Title: ATP synthase F1 subunit epsilon (Atpif1) in Mus musculus

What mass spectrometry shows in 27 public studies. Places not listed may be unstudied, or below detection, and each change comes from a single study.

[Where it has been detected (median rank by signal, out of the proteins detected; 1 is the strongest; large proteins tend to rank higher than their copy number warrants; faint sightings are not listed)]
• mast cells [#100 of 6600 (1 study)]
• stomach [#130 of 7700 (1 study)]
• bone marrow inflammatory monocytes [#240 of 6700 (1 study)]
• pancreatic islets [#380 of 3800 (2 studies, 170 to 580)]
• cardiomyocytes [#490 of 5500 (1 study)]
• thalamus [#770 of 8800 (1 study)]
• pluripotent stem cells [#810 of 7000 (1 study)]
• intestine [#830 of 6200 (2 studies, 160 to 1500)]
• oocytes [#900 of 3700 (2 studies, 440 to 1400)]
• somites [#1300 of 7800 (1 study)]
• quadriceps muscle [#840 of 3100 (1 study)]
• anterior presomitic mesoderm [#1300 of 7800 (1 study)]
• Th2 cells [#1400 of 7100 (1 study)]
• posterior presomitic mesoderm [#1500 of 7800 (1 study)]
• NSC-34 cells [#1400 of 6300 (1 study)]
• cortical astrocytes [#1500 of 6500 (1 study)]
• MH22a cells [#1800 of 6300 (1 study)]
• reticulocytes [#1300 of 2500 (1 study)]
• N9 microglia [#2200 of 6300 (1 study)]
• hippocampus [#2800 of 7300 (3 studies, 47 to 4500)]
• aorta [#2500 of 4800 (1 study)]
• prefrontal cortex [#3100 of 6200 (1 study)]
• Th17 cells [#3300 of 6000 (1 study)]

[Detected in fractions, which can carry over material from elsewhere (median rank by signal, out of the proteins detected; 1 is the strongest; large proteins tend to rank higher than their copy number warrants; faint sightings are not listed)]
• brain microvessels, microvascular fragments [#65 of 9100 (1 study)]
• kidney, nuclear extract [#120 of 7200 (1 study)]
• lung, nuclear extract [#430 of 7400 (1 study)]
• liver, nuclear extract [#1200 of 6500 (1 study)]

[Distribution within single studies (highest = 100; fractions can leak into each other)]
• kidney 100, brain 39, liver 5

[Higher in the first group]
• IgE and IL-33 vs untreated [cultured primary mouse mast cells]: 2x (n=4)
• tirapazamine-resistant subline (kept in 5 µM tirapazamine) vs parental line [mouse MH22a hepatoma cells]: 2.4x (n=3)
• postnatal day 5 vs day 2 [oocytes isolated from mouse ovaries]: 1.6x (n=6)
• Ube2h conditional knockout (Vav1-Cre) vs wild type [sorted blood reticulocytes of mice]: 1.3x (n=3)

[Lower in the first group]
• CD3/CD28 stimulation for 48 h vs not stimulated, Foxk1 knockout [CD8+ T cells from wild-type mice]: quantified only in KO unstimulated (n=4)

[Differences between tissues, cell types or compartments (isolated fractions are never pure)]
• kidney vs brain [Mus musculus]: 2.5x higher (n=2)
• kidney vs liver, ZT4 [Mus musculus nuclear extract]: 11x higher (n=3)
• kidney vs liver, ZT7 [Mus musculus nuclear extract]: 56x higher (n=3)
• kidney vs liver, ZT10 [Mus musculus nuclear extract]: 10x higher (n=3)
• liver vs brain [Mus musculus]: 7.4x lower (n=2)
• lung vs liver, ZT7 [Mus musculus nuclear extract]: 16x higher (n=3)
• lung vs liver, ZT10 [Mus musculus nuclear extract]: 3.6x higher (n=3)